## LOC687994 – D3ZC82_RAT Protein LOC681371 in Rattus norvegicus

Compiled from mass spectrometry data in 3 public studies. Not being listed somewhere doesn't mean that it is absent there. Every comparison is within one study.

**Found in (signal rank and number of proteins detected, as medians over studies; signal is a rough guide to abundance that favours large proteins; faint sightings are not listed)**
* R28 cells: rank 810 of 4200 (1 study)
* cardiomyocytes: rank 1400 of 5500 (1 study)
* oligodendrocyte precursor cells: rank 2000 of 3400 (1 study)